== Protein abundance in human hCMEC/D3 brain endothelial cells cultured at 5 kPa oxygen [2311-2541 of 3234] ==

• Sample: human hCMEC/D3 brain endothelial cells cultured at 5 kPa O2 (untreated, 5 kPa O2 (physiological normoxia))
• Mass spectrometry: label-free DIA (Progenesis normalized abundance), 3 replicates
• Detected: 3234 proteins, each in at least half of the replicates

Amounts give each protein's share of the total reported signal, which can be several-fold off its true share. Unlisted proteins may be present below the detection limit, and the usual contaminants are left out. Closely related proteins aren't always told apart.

2311. CYFIP-related Rac1 interactor B (CYRIB) — 45 ppm
2312. DDRGK domain-containing protein 1 (DDRGK1) — 45 ppm
2313. WD repeat-containing protein 81 (WDR81) — 45 ppm
2314. Protein kinase domain-containing protein (A0A994J3J6) — 44 ppm
2315. DNA ligase 1 (LIG1) — 44 ppm
2316. Cilia- and flagella-associated protein 58 (CFAP58) — 44 ppm
2317. Splicing factor 3A subunit 2 (SF3A2) — 44 ppm
2318. Kinesin-like protein KIF11 (KIF11) — 44 ppm
2319. General transcription factor IIF subunit 1 (GTF2F1) — 44 ppm
2320. BAG family molecular chaperone regulator 3 (BAG3) — 44 ppm
2321. Glyoxylate reductase/hydroxypyruvate reductase (GRHPR) — 44 ppm
2322. RNA-binding motif protein, X-linked-like-2 (RBMXL2) — 44 ppm
2323. Pumilio homolog 3 (PUM3) — 44 ppm
2324. RelA-associated inhibitor (PPP1R13L) — 44 ppm
2325. Large ribosomal subunit protein mL44 (MRPL44) — 44 ppm
2326. Protein FAM3C (FAM3C) — 44 ppm
2327. Ankyrin repeat and KH domain-containing protein 1 (ANKHD1) — 44 ppm
2328. Carbohydrate sulfotransferase 2 (CHST2) — 44 ppm
2329. ADP-ribosylation factor-like protein 2 (ARL2) — 43 ppm
2330. GTP:AMP phosphotransferase AK3, mitochondrial (AK3) — 43 ppm
2331. Contactin-associated protein-like 2 (CNTNAP2) — 43 ppm
2332. Zinc finger protein SNAI3 (SNAI3) — 43 ppm
2333. Glucosamine 6-phosphate N-acetyltransferase (GNPNAT1) — 43 ppm
2334. non-specific serine/threonine protein kinase (MARK3) — 43 ppm
2335. Transcriptional repressor p66-alpha (GATAD2A) — 43 ppm
2336. Regulator of microtubule dynamics protein 2 (RMDN2) — 43 ppm
2337. Cyclin-dependent kinase 2 (CDK2) — 43 ppm
2338. Engulfment and cell motility protein 2 (ELMO2) — 43 ppm
2339. Citron Rho-interacting kinase (CIT) — 43 ppm
2340. Ubiquitin carboxyl-terminal hydrolase 31 (USP31) — 43 ppm
2341. Protein PRR14L (PRR14L) — 43 ppm
2342. Replication factor C subunit 1 (RFC1) — 43 ppm
2343. Rho-associated protein kinase 1 (ROCK1) — 43 ppm
2344. Dihydrolipoyllysine-residue succinyltransferase component of 2-oxoglutarate dehydrogenase complex, mitochondrial (DLST) — 43 ppm
2345. Intraflagellar transport protein 122 homolog (IFT122) — 43 ppm
2346. Zinc finger homeobox protein 2 (ZFHX2) — 43 ppm
2347. Nuclear RNA export factor 1 (NXF1) — 42 ppm
2348. Transcription initiation factor TFIID subunit (TAF1) — 42 ppm
2349. Guanine nucleotide-binding protein subunit alpha-14 (GNA14) — 42 ppm
2350. Carbohydrate sulfotransferase 1 (CHST1) — 42 ppm
2351. Lysine-rich nucleolar protein 1 (KNOP1) — 42 ppm
2352. Lysosomal-associated transmembrane protein 4A (LAPTM4A) — 42 ppm
2353. Protocadherin-8 (PCDH8) — 42 ppm
2354. GTPase-activating Rap/Ran-GAP domain-like protein 3 (GARNL3) — 42 ppm
2355. Glycerol kinase (GK/GK3) — 42 ppm
2356. Rho GTPase-activating protein 18 (ARHGAP18) — 42 ppm
2357. Echinoderm microtubule-associated protein-like 6 (EML6) — 42 ppm
2358. Zinc finger protein 532 (ZNF532) — 42 ppm
2359. Cytoplasmic FMR1-interacting protein 2 (CYFIP2) — 42 ppm
2360. Speckle-type POZ protein (SPOP) — 41 ppm
2361. Phosphatidylinositol-3,5-bisphosphate 3-phosphatase MTMR6 (MTMR6) — 41 ppm
2362. Sorting nexin-3 (SNX3) — 41 ppm
2363. Cell growth-regulating nucleolar protein (LYAR) — 41 ppm
2364. Structural maintenance of chromosomes protein 6 (SMC6) — 41 ppm
2365. Serine/threonine-protein kinase PLK1 (PLK1) — 41 ppm
2366. Kelch repeat and BTB domain-containing protein 12 (KBTBD12) — 41 ppm
2367. Protein TALPID3 (KIAA0586) — 41 ppm
2368. CD109 antigen (CD109) — 41 ppm
2369. PHD finger protein 20-like protein 1 (PHF20L1) — 41 ppm
2370. High mobility group protein HMGI-C (HMGA2) — 41 ppm
2371. Septin-10 (SEPTIN10) — 41 ppm
2372. Transcription factor E2F7 (E2F7) — 41 ppm
2373. TATA-binding protein-associated factor 2N (TAF15) — 41 ppm
2374. Centrosomal protein of 112 kDa (CEP112) — 41 ppm
2375. PH and SEC7 domain-containing protein 3 (PSD3) — 41 ppm
2376. Lysosomal trafficking regulator (LYST) — 41 ppm
2377. Elongation factor Ts, mitochondrial (TSFM) — 40 ppm
2378. Carnitine O-palmitoyltransferase 2, mitochondrial (CPT2) — 40 ppm
2379. Myelin expression factor 2 (MYEF2) — 40 ppm
2380. Ribose-phosphate pyrophosphokinase 2 (PRPS2) — 40 ppm
2381. Mitochondrial chaperone BCS1 (BCS1L) — 40 ppm
2382. ATP-binding cassette sub-family F member 2 (ABCF2) — 40 ppm
2383. FERM domain-containing protein 4B (FRMD4B) — 40 ppm
2384. Protein O-GlcNAcase (OGA) — 40 ppm
2385. Synaptotagmin-1 (SYT1) — 40 ppm
2386. Double-stranded RNA-specific adenosine deaminase (ADAR) — 40 ppm
2387. KN motif and ankyrin repeat domain-containing protein 2 (KANK2) — 39 ppm
2388. Collagen alpha-1(VI) chain (COL6A1) — 39 ppm
2389. 26S proteasome non-ATPase regulatory subunit 6 (PSMD6) — 39 ppm
2390. U3 small nucleolar RNA-associated protein 14 homolog A (UTP14A) — 39 ppm
2391. Toll-interacting protein (TOLLIP) — 39 ppm
2392. Tubulin-specific chaperone A (TBCA) — 39 ppm
2393. Protein kintoun (DNAAF2) — 39 ppm
2394. RAC-beta serine/threonine-protein kinase (AKT2) — 39 ppm
2395. Zinc finger C3HC-type protein 1 (ZC3HC1) — 39 ppm
2396. 5'-3' DNA helicase ZGRF1 (ZGRF1) — 39 ppm
2397. TSC complex subunit 2 (TSC2) — 39 ppm
2398. 4-hydroxy-2-oxoglutarate aldolase, mitochondrial (HOGA1) — 39 ppm
2399. Regulator of G-protein signaling 3 (RGS3) — 39 ppm
2400. Cysteine/serine-rich nuclear protein 3 (CSRNP3) — 39 ppm
2401. Tubulin alpha chain-like 3 (TUBAL3) — 39 ppm
2402. Centrosomal protein of 126 kDa (CEP126) — 38 ppm
2403. WD repeat-containing protein 62 (WDR62) — 38 ppm
2404. Keratin, type II cytoskeletal 8 (KRT8) — 38 ppm
2405. Ankyrin 3 (ANK3) — 38 ppm
2406. Ras-related protein Rab-6C (RAB6C/RAB6D) — 38 ppm
2407. 1-phosphatidylinositol 4,5-bisphosphate phosphodiesterase epsilon-1 (PLCE1) — 38 ppm
2408. Nuclear receptor ROR-gamma (RORC) — 38 ppm
2409. Sarcolemmal membrane-associated protein (SLMAP) — 38 ppm
2410. CYFIP-related Rac1 interactor A (CYRIA) — 38 ppm
2411. Translational activator of cytochrome c oxidase 1 (TACO1) — 38 ppm
2412. Sulfhydryl oxidase 2 (QSOX2) — 38 ppm
2413. Reticulon-3 (RTN3) — 38 ppm
2414. Syntaxin-binding protein 2 (STXBP2) — 38 ppm
2415. Endoglin (ENG) — 38 ppm
2416. Ubiquitin conjugation factor E4 A (UBE4A) — 38 ppm
2417. Calcium-transporting ATPase type 2C member 1 (ATP2C1) — 38 ppm
2418. Exocyst complex component 1 (EXOC1) — 38 ppm
2419. Myosin light chain kinase, smooth muscle (MYLK) — 38 ppm
2420. Myomesin-1 (MYOM1) — 38 ppm
2421. Putative protein FAM86C1P (FAM86C1P) — 38 ppm
2422. Remodeling and spacing factor 1 (RSF1) — 37 ppm
2423. pre-mRNA 3' end processing protein WDR33 (WDR33) — 37 ppm
2424. Phostensin (PPP1R18) — 37 ppm
2425. tRNA (32-2'-O)-methyltransferase regulator THADA (THADA) — 37 ppm
2426. Aspartate--tRNA ligase, mitochondrial (DARS2) — 37 ppm
2427. Myosin-6 (MYH6) — 37 ppm
2428. Multiple C2 and transmembrane domain-containing protein 1 (MCTP1) — 37 ppm
2429. Inosine triphosphate pyrophosphatase (ITPA) — 37 ppm
2430. Paxillin (PXN) — 37 ppm
2431. Sorting nexin-8 (SNX8) — 37 ppm
2432. Sodium-dependent neutral amino acid transporter B(0)AT2 (SLC6A15) — 37 ppm
2433. ATP-dependent 6-phosphofructokinase, muscle type (PFKM) — 37 ppm
2434. Protein dpy-30 homolog (DPY30) — 37 ppm
2435. Nuclear distribution protein nudE homolog 1 (NDE1) — 37 ppm
2436. Programmed cell death protein 6 (PDCD6) — 37 ppm
2437. Tyrosine-protein kinase Lck (LCK) — 37 ppm
2438. Exosome complex component RRP4 (EXOSC2) — 37 ppm
2439. Rho guanine nucleotide exchange factor 4 (ARHGEF4) — 37 ppm
2440. FYVE, RhoGEF and PH domain-containing protein 6 (FGD6) — 37 ppm
2441. Tropomyosin beta chain (TPM2) — 36 ppm
2442. Probable ATP-dependent RNA helicase DHX34 (DHX34) — 36 ppm
2443. BCL-6 corepressor (BCOR) — 36 ppm
2444. Nesprin-3 (SYNE3) — 36 ppm
2445. General transcription factor IIi (GTF2I) — 36 ppm
2446. Sacsin molecular chaperone (SACS) — 36 ppm
2447. Doublesex- and mab-3-related transcription factor 3 (DMRT3) — 36 ppm
2448. Acyl carrier protein, mitochondrial (NDUFAB1) — 36 ppm
2449. Phosphatidylinositol phosphatase PTPRQ (PTPRQ) — 36 ppm
2450. HBS1-like protein (HBS1L) — 36 ppm
2451. Kanadaptin (SLC4A1AP) — 36 ppm
2452. CAP-Gly domain-containing linker protein 2 (CLIP2) — 36 ppm
2453. Endoplasmic reticulum mannosyl-oligosaccharide 1,2-alpha-mannosidase (MAN1B1) — 36 ppm
2454. Serine/threonine-protein phosphatase 6 regulatory ankyrin repeat subunit B (ANKRD44) — 36 ppm
2455. Peptidyl-prolyl cis-trans isomerase FKBP9 (FKBP9) — 36 ppm
2456. BTB/POZ domain-containing adapter for CUL3-mediated RhoA degradation protein 3 (KCTD10) — 36 ppm
2457. Splicing factor 45 (RBM17) — 36 ppm
2458. Heme oxygenase 1 (HMOX1) — 36 ppm
2459. Ubiquitin-like modifier-activating enzyme ATG7 (ATG7) — 36 ppm
2460. Pre-rRNA-processing protein TSR1 homolog (TSR1) — 36 ppm
2461. Histone-lysine N-methyltransferase ASH1L (ASH1L) — 35 ppm
2462. CAAX prenyl protease 1 homolog (ZMPSTE24) — 35 ppm
2463. Regulating synaptic membrane exocytosis protein 1 (RIMS1) — 35 ppm
2464. Angiomotin (AMOT) — 35 ppm
2465. Peroxisomal targeting signal 1 receptor (PEX5) — 35 ppm
2466. Protein pelota homolog (PELO) — 35 ppm
2467. ATP-dependent DNA/RNA helicase DHX36 (DHX36) — 35 ppm
2468. Muskelin 1 (MKLN1) — 35 ppm
2469. Erythroid differentiation-related factor 1 (EDRF1) — 35 ppm
2470. Surfeit locus protein 6 (SURF6) — 35 ppm
2471. Uncharacterized protein ZSWIM9 (ZSWIM9) — 35 ppm
2472. Eukaryotic translation initiation factor 4 gamma 1 (EIF4G1) — 35 ppm
2473. Extended synaptotagmin-2 (ESYT2) — 35 ppm
2474. Hydroxyacyl-coenzyme A dehydrogenase, mitochondrial (HADH) — 35 ppm
2475. NADH dehydrogenase [ubiquinone] 1 beta subcomplex subunit 10 (NDUFB10) — 35 ppm
2476. Trafficking kinesin-binding protein 1 (TRAK1) — 35 ppm
2477. Collagen alpha-1(XX) chain (COL20A1) — 35 ppm
2478. Phosphoprotein associated with glycosphingolipid-enriched microdomains 1 (PAG1) — 35 ppm
2479. DnaJ homolog subfamily B member 1 (DNAJB1) — 35 ppm
2480. Large proline-rich protein BAG6 (BAG6) — 35 ppm
2481. Plexin-B2 (PLXNB2) — 35 ppm
2482. Ubiquitin carboxyl-terminal hydrolase isozyme L3 (UCHL3) — 35 ppm
2483. Eukaryotic translation initiation factor 4 gamma 3 (EIF4G3) — 35 ppm
2484. Ras GTPase-activating-like protein IQGAP3 (IQGAP3) — 35 ppm
2485. Tubulin alpha-1C chain (TUBA1C) — 34 ppm
2486. Thioredoxin-interacting protein (TXNIP) — 34 ppm
2487. Large ribosomal subunit protein uL4m (MRPL4) — 34 ppm
2488. Protein LSM12 (LSM12) — 34 ppm
2489. Vacuolar protein sorting-associated protein 33A (VPS33A) — 34 ppm
2490. Ran-binding protein 3 (RANBP3) — 34 ppm
2491. Palmitoyl-protein thioesterase 1 (PPT1) — 34 ppm
2492. Separin (ESPL1) — 34 ppm
2493. Tetratricopeptide repeat domain 6 (TTC6) — 34 ppm
2494. LisH domain-containing protein ARMC9 (ARMC9) — 34 ppm
2495. Pre-mRNA-processing factor 40 homolog A (PRPF40A) — 34 ppm
2496. Putative coiled-coil domain-containing protein 144C (CCDC144CP) — 34 ppm
2497. Annexin A13 (ANXA13) — 34 ppm
2498. Tripartite motif-containing protein 54 (TRIM54) — 34 ppm
2499. Maestro heat-like repeat-containing protein family member 2A (MROH2A) — 34 ppm
2500. Uncharacterized protein KIAA1671 (KIAA1671) — 34 ppm
2501. UDP-N-acetylglucosamine--peptide N-acetylglucosaminyltransferase 110 kDa subunit (OGT) — 34 ppm
2502. Thioredoxin domain-containing protein 11 (TXNDC11) — 34 ppm
2503. Disco-interacting protein 2 homolog C (DIP2C) — 34 ppm
2504. Receptor-type tyrosine-protein phosphatase beta (PTPRB) — 34 ppm
2505. Transmembrane protein 214 (TMEM214) — 34 ppm
2506. Zinc finger CCCH domain-containing protein 18 (ZC3H18) — 34 ppm
2507. Galectin-9 (LGALS9/LGALS9B/LGALS9C) — 34 ppm
2508. Alpha-actinin-3 (ACTN3) — 33 ppm
2509. 7SK snRNA methylphosphate capping enzyme (MEPCE) — 33 ppm
2510. Proline-rich protein PRCC (PRCC) — 33 ppm
2511. Catechol O-methyltransferase (COMT) — 33 ppm
2512. Fibroblast growth factor receptor 2 (FGFR2) — 33 ppm
2513. Transcriptional regulator ATRX (ATRX) — 33 ppm
2514. Mitotic deacetylase-associated SANT domain protein (MIDEAS) — 33 ppm
2515. Malonyl-CoA-acyl carrier protein transacylase, mitochondrial (MCAT) — 33 ppm
2516. Transmembrane 9 superfamily member 4 (TM9SF4) — 33 ppm
2517. WD repeat-containing protein 87 (WDR87) — 33 ppm
2518. Cytoplasmic dynein 1 intermediate chain 2 (DYNC1I2) — 33 ppm
2519. Ras-related protein Rab-3D (RAB3D) — 33 ppm
2520. Adenomatous polyposis coli protein 2 (APC2) — 33 ppm
2521. Mitogen-activated protein kinase kinase kinase 19 (MAP3K19) — 33 ppm
2522. Dystrotelin (DYTN) — 33 ppm
2523. Rho guanine nucleotide exchange factor 11 (ARHGEF11) — 33 ppm
2524. Dedicator of cytokinesis protein 2 (DOCK2) — 33 ppm
2525. ATP-dependent RNA helicase DDX50 (DDX50) — 33 ppm
2526. Oligoribonuclease, mitochondrial (REXO2) — 33 ppm
2527. Testis specific 10 (TSGA10) — 33 ppm
2528. Multimerin-2 (MMRN2) — 33 ppm
2529. Histone acetyltransferase p300 (EP300) — 33 ppm
2530. Glyceraldehyde-3-phosphate dehydrogenase, testis-specific (GAPDHS) — 33 ppm
2531. Vesicle-fusing ATPase (NSF) — 33 ppm
2532. DNA polymerase subunit gamma-2 (POLG2) — 32 ppm
2533. Zinc finger ZZ-type and EF-hand domain-containing protein 1 (ZZEF1) — 32 ppm
2534. E3 ubiquitin-protein ligase BRE1B (RNF40) — 32 ppm
2535. Negative elongation factor E (NELFE) — 32 ppm
2536. Myomegalin (PDE4DIP) — 32 ppm
2537. Dipeptidyl peptidase 9 (DPP9) — 32 ppm
2538. Phosphatidylinositol transfer protein beta isoform (PITPNB) — 32 ppm
2539. RNA polymerase II-associated protein 3 (RPAP3) — 32 ppm
2540. Transmembrane protein 33 (TMEM33) — 32 ppm
2541. Na(+)/H(+) exchange regulatory cofactor NHE-RF3 (PDZK1) — 32 ppm